== TCDM_01035 (ARM-like helical domain-containing protein) in Trypanosoma cruzi ==

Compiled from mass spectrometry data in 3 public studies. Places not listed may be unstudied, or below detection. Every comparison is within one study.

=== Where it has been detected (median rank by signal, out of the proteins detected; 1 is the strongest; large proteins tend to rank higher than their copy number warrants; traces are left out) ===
cultured cells (Trypanosoma cruzi with Rattus norvegicus) — no. 180 of 3100 (1 study)
cultured cells — no. 300 of 3200 (3 studies, 240 to 840)
cultured cells — no. 880 of 1900 (1 study)

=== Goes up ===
amastigotes vs epimastigotes — Trypanosoma cruzi Sylvio X10 amastigotes purified from infected H9-C2 cardiomyocyte cultures vs Trypanosoma cruzi Sylvio X10 epimastigotes from axenic culture — 1.5-fold (n=4)
cell-derived trypomastigotes vs epimastigotes — Trypanosoma cruzi Sylvio X10 cell culture-derived trypomastigotes from infected H9-C2 cardiomyocyte cultures vs Trypanosoma cruzi Sylvio X10 epimastigotes from axenic culture — 2.2-fold (n=4)